## Homo sapiens CISD3 – CDGSH iron-sulfur domain-containing protein 3, mitochondrial

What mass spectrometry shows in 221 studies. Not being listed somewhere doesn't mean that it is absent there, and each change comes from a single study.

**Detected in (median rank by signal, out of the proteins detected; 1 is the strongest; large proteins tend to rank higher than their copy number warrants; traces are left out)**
  prostate tumor orthograft (Homo sapiens with Mus musculus) — no. 880 of 3000 (1 study)
  liver spheroids — no. 630 of 1300 (1 study)
  jejunal enterocytes — no. 1400 of 6200 (1 study)
  right atrium — no. 1300 of 5200 (2 studies, 1100 to 1600)
  hepatocytes — no. 1300 of 4300 (6 studies, 820 to 1700)
  hepatocyte spheroids — no. 1200 of 3700 (1 study)
  left atrium — no. 1700 of 5300 (1 study)
  22Rv1 cells — no. 1700 of 5100 (2 studies, 1200 to 2300)
  BT-474 cells — no. 2000 of 6100 (3 studies, 990 to 4500)
  LNCaP cells — no. 2000 of 6100 (6 studies, 550 to 3300)
  left ventricle myocardium — no. 1400 of 2800 (1 study)
  left ventricle — no. 2000 of 5600 (4 studies, 1600 to 2200)
  U251 cells — no. 2000 of 5400 (1 study)
  MV4-11 cells — no. 2200 of 5600 (2 studies, 2000 to 2300)
  thoracic aorta — no. 2400 of 6800 (1 study)
  interventricular septum — no. 2200 of 5400 (1 study)
  CD4+ CAR-T cells — no. 2200 of 5100 (1 study)
  kidney cortex — no. 2400 of 6200 (1 study)
  LX-2 cells — no. 2700 of 7300 (2 studies, 480 to 4900)
  mesangial cells — no. 2600 of 6800 (1 study)
  KCNR cells — no. 3100 of 8700 (1 study)
  adrenal gland — no. 2400 of 4900 (2 studies)
  intestinal organoid monolayers (Homo sapiens with microbial community) — no. 2700 of 6300 (1 study)
  liver — no. 2400 of 4900 (11 studies, middle half 2000 to 2700)
  bone marrow plasma cells — no. 2200 of 3900 (1 study)
  pericytes — no. 2900 of 6500 (1 study)
  low-grade serous ovarian carcinoma cell lines — no. 2600 of 5500 (1 study)
  articular chondrocytes — no. 3000 of 7200 (1 study)
  NCI-H2030 cells — no. 2900 of 6500 (2 studies, 2400 to 3400)
  microglia — no. 3100 of 7200 (1 study)
  CD4+CCR6+ T cells — no. 2600 of 5000 (1 study)
  OCI-AML3 cells — no. 2400 of 4300 (1 study)
  MCF-7 cells — no. 3200 of 7400 (5 studies, 2200 to 4900)
  OE33 cells — no. 2700 of 5500 (1 study)
  synovial membrane — no. 3100 of 7000 (1 study)
  MD55A3 cells — no. 3300 of 7700 (1 study)
  kidney tubules — no. 2600 of 5000 (1 study)
  Calu-3 cells — no. 3200 of 7400 (1 study)
  pancreatic islets — no. 2600 of 4700 (1 study)
  Merkel cell carcinoma xenograft tumor (Homo sapiens with Mus musculus) — no. 4000 of 11000 (1 study)
  skin fibroblasts — no. 3400 of 7300 (2 studies, 2900 to 3800)
  SK-N-BE(2) cells — no. 3200 of 6600 (2 studies, 2700 to 3700)
  THP-1 macrophages (Homo sapiens with Vaccinia virus) — no. 3400 of 7200 (1 study)
  Mast97 cells — no. 3700 of 8700 (1 study)
  AML cells — no. 3300 of 6600 (1 study)
  A-498 cells — no. 3500 of 7400 (1 study)
  pericytes (Homo sapiens with Human immunodeficiency virus 1 with Severe acute respiratory syndrome coronavirus 2) — no. 3300 of 6500 (1 study)
  BE(2)-C cells — no. 3500 of 7400 (1 study)
  Jurkat cells — no. 3500 of 7100 (4 studies, 2400 to 3800)
  gastric cancer cell lines — no. 3600 of 7500 (1 study)
  MM.1S cells — no. 2900 of 4600 (3 studies, 2100 to 5500)
  THP-1 macrophages — no. 3500 of 7100 (1 study)
  primary hepatocytes — no. 3100 of 5400 (2 studies, 2800 to 3400)
  jejunal mucosa — no. 3400 of 6400 (1 study)
  pericytes (Homo sapiens with Severe acute respiratory syndrome coronavirus 2) — no. 3400 of 6500 (1 study)
  A375 cells — no. 3800 of 8100 (3 studies, 3700 to 4800)
  prostate cancer cells — no. 4200 of 9600 (1 study)
  CD34+ hematopoietic stem/progenitor cells — no. 3600 of 7000 (1 study)
  lung — no. 3600 of 7300 (4 studies, 2700 to 4600)
  DAOY cells — no. 3600 of 7000 (1 study)
  HaCaT cells — no. 2700 of 3900 (1 study)
  entorhinal cortex — no. 3100 of 4800 (1 study)
  MAST109 cells — no. 4200 of 8700 (1 study)
  ovarian tumor — no. 4200 of 8900 (1 study)
  iPSC-derived microglia — no. 3700 of 6700 (2 studies, 3400 to 3900)
  EBC-1 cells — no. 3800 of 7100 (1 study)
  hippocampus — no. 3100 of 4700 (2 studies, 2800 to 3400)
  LS180 cells — no. 4800 of 11000 (1 study)
  THP-1 cells — no. 3700 of 6600 (2 studies, 2800 to 4700)
  HEK293 cells — no. 3900 of 7200 (8 studies, middle half 3500 to 4700)
  sperm — no. 3800 of 6800 (2 studies, 3400 to 4200)
  cerebral cortex — no. 3600 of 6200 (2 studies, 3200 to 4100)
  mesenchymal stem cells — no. 3900 of 7200 (2 studies, 3400 to 4500)
  SH-SY5Y cells — no. 4400 of 8700 (7 studies, 2500 to 5300)
  Caco-2 cells (Homo sapiens with Severe acute respiratory syndrome coronavirus 2) — no. 4000 of 7400 (1 study)
  memory T cells — no. 3500 of 5500 (1 study)
  fibroblasts (Homo sapiens with Human betaherpesvirus 5) — no. 3900 of 6900 (1 study)
  HFFF2 cells — no. 3900 of 6700 (1 study)
  A549 cells (Homo sapiens with Severe acute respiratory syndrome coronavirus 2) — no. 3700 of 6000 (2 studies, 3000 to 4400)
  Caco-2 cells — no. 4100 of 7400 (1 study)
  PANC-1 cells — no. 4200 of 7800 (1 study)
  craniopharyngioma — no. 3500 of 5300 (1 study)
  CA1 region of hippocampus — no. 3500 of 5300 (1 study)
  SK-MEL-2 cells — no. 4300 of 8000 (1 study)
  K562 cells — no. 4200 of 7500 (3 studies, 3500 to 5800)
  A549 cells (Homo sapiens with Human adenovirus C serotype 5) — no. 3600 of 5600 (1 study)
  A431 cells — no. 4300 of 8000 (2 studies, 4000 to 4700)
  cardiac organoids — no. 3900 of 6600 (1 study)
  head and neck squamous cell carcinoma tumor — no. 4600 of 9200 (1 study)
  Calu-3 cells (Homo sapiens with Severe acute respiratory syndrome coronavirus 2) — no. 4200 of 7500 (2 studies, 3500 to 4900)
  HepG2 cells — no. 4400 of 8200 (3 studies, 4400 to 5700)
  lung adenocarcinoma cells — no. 4100 of 7100 (2 studies, 2700 to 5600)
  VL-17A cells — no. 3800 of 6100 (1 study)
  pleura — no. 3700 of 5500 (1 study)
  N/TERT-1 keratinocytes — no. 4100 of 6900 (1 study)
  293T cells — no. 4300 of 7600 (1 study)
  Panc 10.05 cells — no. 3700 of 5500 (1 study)
  293T cells (Homo sapiens with Severe acute respiratory syndrome coronavirus 2) — no. 4300 of 7600 (1 study)
  valve interstitial cells — no. 4400 of 7600 (1 study)
  naive T cells — no. 3700 of 5400 (1 study)
  white matter — no. 4200 of 6900 (1 study)
  NCI-H660 cells — no. 4900 of 9500 (1 study)
  Huh7 cells (Homo sapiens with Severe acute respiratory syndrome coronavirus 2) — no. 4400 of 7600 (1 study)
  esophagus — no. 3900 of 6000 (1 study)
  MCF7 and T47D cells — no. 4400 of 7400 (1 study)
  HCT116 cells — no. 4900 of 9000 (3 studies, 4100 to 6000)
  A549 cells — no. 4500 of 7500 (8 studies, middle half 3700 to 5200)
  BLM cells — no. 4500 of 7700 (1 study)
  SW1463 cells — no. 4800 of 8600 (1 study)
  giant cell tumor of bone cells — no. 4400 of 7000 (1 study)
  enteroids — no. 4200 of 6300 (1 study)
  SK-MEL-147 cells — no. 4700 of 8000 (1 study)
  colorectal tumor — no. 5300 of 10000 (1 study)
  iPSC-derived macrophages — no. 4500 of 7200 (2 studies, 3200 to 5900)
  hTERT RPE-1 cells — no. 4500 of 7100 (1 study)
  A549 cells (Homo sapiens with Influenza A virus) — no. 5000 of 8800 (2 studies, 4500 to 5500)
  Huh7 cells — no. 4700 of 7600 (3 studies, 4400 to 6800)
  fibroblasts — no. 4500 of 7200 (2 studies, 4200 to 4900)
  EA.hy926 cells — no. 4800 of 7900 (2 studies, 4500 to 5100)
  NCI-H1975 cells — no. 4800 of 7900 (1 study)
  kidney tubular epithelial cells — no. 5200 of 9200 (1 study)
  A549-ACE2 cells (Homo sapiens with Severe acute respiratory syndrome coronavirus 2) — no. 4300 of 6300 (1 study)
  HT-1080 cells — no. 4400 of 6600 (2 studies, 3500 to 5300)
  bone marrow mesenchymal stem cells — no. 4600 of 7100 (1 study)
  MIA PaCa-2 cells — no. 5100 of 8600 (1 study)
  MEL202 R625G-DEG cells — no. 4900 of 7900 (1 study)
  prostate cancer organoids — no. 4600 of 7100 (1 study)
  SNU-C5 cells (Homo sapiens with Escherichia coli) — no. 5300 of 9100 (1 study)
  jejunal enteroids — no. 4600 of 6700 (1 study)
  NCI-H929 cells — no. 5200 of 8500 (1 study)
  SW1990 cells — no. 4700 of 7000 (1 study)
  prefrontal cortex — no. 5200 of 8500 (1 study)
  SNU-C5 cells — no. 5100 of 8000 (1 study)
  LPS141 cells — no. 5200 of 8200 (1 study)
  SK-MEL-28 cells — no. 5900 of 11000 (1 study)
  HFFF-TERT fibroblasts (Homo sapiens with human cytomegalovirus) — no. 4900 of 7300 (1 study)
  GSC456 glioblastoma stem cells — no. 4800 of 7000 (1 study)
  BT-20 cells — no. 5200 of 8100 (1 study)
  pancreatic neuroendocrine neoplasm — no. 4800 of 7000 (1 study)
  BT-549 cells — no. 5000 of 7500 (1 study)
  leukemic stem/progenitor cells — no. 5200 of 7800 (1 study)
  placenta barrier model — no. 5000 of 7200 (1 study)
  D283 Med cells — no. 5700 of 9600 (1 study)
  HFFF-TERT fibroblasts (Homo sapiens with Human betaherpesvirus 5) — no. 5200 of 7800 (1 study)
  urothelial cells (Homo sapiens with BK polyomavirus) — no. 5200 of 7500 (1 study)
  cultured cancer cells — no. 5500 of 8300 (1 study)
  HT-29 cells — no. 6100 of 9400 (2 studies, 5800 to 6400)
  MDA-MB-468 cells — no. 6800 of 11000 (1 study)
  1321N1 cells — no. 7000 of 11000 (1 study)

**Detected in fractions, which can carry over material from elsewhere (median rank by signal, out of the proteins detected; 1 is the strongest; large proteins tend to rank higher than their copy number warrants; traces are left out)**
  angular gyrus, sarkosyl-insoluble fraction — no. 2100 of 7500 (1 study)

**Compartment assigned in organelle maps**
  mitochondrion — U2OS cells, NCI-H1568 cells, NCI-H1975 cells, Flp-In 293 cells, THP-1 cells, A549 cells

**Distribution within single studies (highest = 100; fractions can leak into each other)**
  prostate cancer cell lines 100, autonomic ganglia cancer cell lines 70, pleura cancer cell lines 56, lung cancer cell lines 46, down to biliary tract cancer cell lines 21
  SK-BR-3 cells 100, LCC2 cells 85, HCC1569 cells 63, HCC1937 cells 61, down to HCC1187 cells 38
  T47D cells 100, MDA-MB-157 cells 59, SUM149PT cells 55, HCC1419 cells 54, down to HCC1143 cells 33
  hepatocytes 100, Kupffer cells 15, liver sinusoidal endothelial cells 2, hepatic stellate cells 1
  TALL-104 cells 100, COG-LL-394h cells 96, A3 cells 84, MOLT-3 cells 84, down to BE-13 cells 33
  NCI-H2030 cells 100, Jurkat cells 98, K562 cells 83, MCF7 cells 70, down to LPS141 cells 37

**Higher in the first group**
  22Rv1 prostate cancer cells vs benign RWPE-1 cells, both in MEM, in human 22Rv1 prostate cancer cells vs human RWPE-1 benign prostate epithelial cells: 2.1-fold (n=3)
  osteogenic induction for 14 days vs growth medium (day 0), mock control cells, in human ASC/TERT1 adipose-derived mesenchymal stem cells carrying an empty vector: 4.3-fold (n=3)
  osteogenic induction for 14 days vs growth medium (day 0), control shRNA cells, in human ASC/TERT1 adipose-derived mesenchymal stem cells carrying a control shRNA vector: quantified only in shCtrl day 14 (n=3)
  ancestral SARS-CoV-2 (7 days) vs not infected, in human Calu-3 lung adenocarcinoma cells: 1.3-fold (n=3)
  alpha variant SARS-CoV-2 (7 days) vs not infected, in human Calu-3 lung adenocarcinoma cells: 1.6-fold (n=3)
  gefitinib-resistant HCC827/GR vs parental HCC827, in human HCC827 lung adenocarcinoma cells: 5.2-fold (n=3)
  MFN2-FLAG re-expression vs MFN2 knockout, in human HEK293 cells: 1.6-fold (n=5)
  hypoxia (1% O2, 1 week) vs normoxia (21% O2), in human HEK293 wild-type cells: 2.3-fold (n=3)
  JMJD5 knockout vs wild type, in human HepG2 cells: 1.9-fold (n=3)
  Torin2 (24 h) vs DMSO, in human HMC3 microglial cells: 1.8-fold (n=3)
  induced hepatocytes vs iPSCs, both control, in induced hepatocytes differentiated from human iPSCs in culture vs human induced pluripotent stem cells: 1.7-fold (n=5)
  chronic BRAF-inhibitor resistant vs parental, both DMSO-treated, in human K029A melanoma cells: 1.4-fold (n=3)
  aortic valve stenosis vs mitral valve regurgitation, in left ventricular myocardial tissue of human adults: 2.4-fold (n=17)
  LNCaP prostate cancer cells vs benign RWPE-1 cells, both in MEM, in human LNCaP prostate cancer cells vs human RWPE-1 benign prostate epithelial cells: 5.1-fold (n=3)
  5 uM brequinar (24 h) vs DMSO, in human PaTu-8988T pancreatic cancer cells: 1.5-fold (n=3)
  rosiglitazone vs DMSO (8 days), in in vitro differentiated human SGBS adipocytes: 1.6-fold (n=3)
  retinoic acid in 10% FBS for 6 days vs undifferentiated, in human SH-SY5Y neuroblastoma cells: 2.6-fold (n=3)
  differentiation for 10 days vs undifferentiated, wild type, in human SH-SY5Y neuroblastoma cells: 1.7-fold (n=3)
  Semliki Forest virus infection vs mock, in human THP-1 cells: 4.5-fold (n=4)
  MVA infection (12 h) vs mock-infected (12 h), in PMA-differentiated human THP-1 macrophages: 1.4-fold (n=2)
  MVA infection with cytosine arabinoside (12 h) vs mock-infected (12 h), in PMA-differentiated human THP-1 macrophages: 1.3-fold (n=2)

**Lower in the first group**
  PeS-9 (4 µM, 48 h) vs DMSO vehicle, in human 22Rv1 prostate cancer cells: quantified only in DMSO 48 h (n=3)
  riboflavin-deficient vs 1 µM riboflavin medium, 96 h, in human A375 melanoma cells: 2.5-fold (n=5)
  riboflavin-deficient vs 1 µM riboflavin medium, 144 h, in human A375 melanoma cells: 3.3-fold (n=5)
  auxin-induced UPF1 depletion (18 h) vs DMSO, in human HCT116 cells with auxin-inducible degron-tagged UPF1: 1.9-fold (n=5)
  GTPBP8 knockout vs wild type, in mitochondria isolated from human HEK293 cells: 1.9-fold (n=3)
  MFN2 knockout vs wild type, in human HEK293 cells: 1.9-fold (n=5)
  iPSC 201B7 vs parental dermal fibroblasts, in human induced pluripotent stem cells 201B7 vs human dermal fibroblasts HDF1388 in culture: 5.3-fold (n=3)
  heat shock (1 h recovery) vs mock shock, in NP-40-soluble proteins of human K562 cells: 4.3-fold (n=3)
  hepatocellular carcinoma tumor vs matched adjacent non-tumor tissue, in liver tissue of hepatocellular carcinoma patients: 2.5-fold (n=8)
  severe alcohol-related hepatitis vs healthy liver, in RIPA-soluble protein fraction of human liver tissue: 1.7-fold (n=11)
  CDS2 knockout vs control sgRNA, in human NCI-H2030 lung cancer cells: 1.6-fold (n=4)
  RMC-7977 (168 h) vs DMSO, in human PANC-1 pancreatic cancer cells: 2.2-fold (n=3)
  day 8 vs day 0 of neuronal induction, 2D culture, in human ReNcell neural stem cells differentiated into neurons: 1.9-fold (n=2)
  day 18 vs day 0 of neuronal induction, 2D culture, in human ReNcell neural stem cells differentiated into neurons: 1.7-fold (n=2)

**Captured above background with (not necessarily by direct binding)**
  NCAP-GFP-His pull-down vs GFP-His alone, both untreated, in anti-His pull-downs from human A549 lung carcinoma cells transfected with GFP-His-tagged constructs: 2.6-fold (n=3)
  anti-p62 immunoprecipitation vs IgG control, trisomy 13 cells with bafilomycin A1, in immunoprecipitates from human HCT116 colon carcinoma cells: quantified only in 13/3 p62 BafA1 (n=4)
  P44L HA-N-MYC pull-down vs control pull-down, in anti-HA pull-downs from human HEK293 cells: quantified only in P44L N-MYC (n=2)
  wild-type GCase pull-down vs empty vector control, in anti-FLAG pull-downs from human Flp-In T-REx HEK293 cells inducibly expressing V5-FLAG-tagged GCase or empty vector: 3.4-fold (n=2)
  L444P GCase pull-down vs empty vector control, in anti-FLAG pull-downs from human Flp-In T-REx HEK293 cells inducibly expressing V5-FLAG-tagged GCase or empty vector: 3.9-fold (n=2)
  ATP5MG-tFT pull-down vs pull-down from cells without fusion protein, in GFP-Trap pull-downs from human HEK293 Flp-In T-REx cells: quantified only in ATP5MG-tFT (n=4)
  FLAG-TOM20 pull-down vs control pull-down, in anti-FLAG pull-downs of mitochondria from human HEK293 Flp-In T-REx cells: 3.1-fold (n=4)
  EGFP-MAST1 truncation mast27 pull-down vs EGFP alone, in GFP-Trap pull-downs from human HEK293 cells overexpressing EGFP-tagged constructs: 14-fold (n=3)
  EGFP-MAST1 truncation mast116 pull-down vs EGFP alone, in GFP-Trap pull-downs from human HEK293 cells overexpressing EGFP-tagged constructs: 21-fold (n=3)
  EGFP-MAST1 truncation mast168 pull-down vs EGFP alone, in GFP-Trap pull-downs from human HEK293 cells overexpressing EGFP-tagged constructs: 20-fold (n=3)
  POU5F1B-HA pull-down vs GFP control, in anti-HA pull-downs from human HT29 colorectal cancer cells with doxycycline-induced transgene: quantified only in HT29 POU5F1B (n=3)
  ARNTL pull-down vs IgG, cells in FBS, in RIME pull-downs from human LNCaP prostate cancer cells: 2.6-fold (n=4)

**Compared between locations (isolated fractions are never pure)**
  nucleus vs cytosol, resting cells, in Homo sapiens CD4+ T cells: 3.7-fold higher (n=3)
  membrane/organelle fraction vs cytosol, resting cells, in Homo sapiens CD4+ T cells: 2.9-fold higher (n=3)
  hepatic stellate cells vs hepatocytes, in Homo sapiens: 78-fold lower (n=3)
  liver sinusoidal endothelial cells vs hepatocytes, in Homo sapiens: 46-fold lower (n=3)

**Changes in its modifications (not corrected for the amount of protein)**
  S83 phosphorylation (P0C7P0): DYRK1A(WT)-SFB overexpression vs parental, in human RPE-1 retinal pigment epithelial cells: 1.4-fold lower (n=4)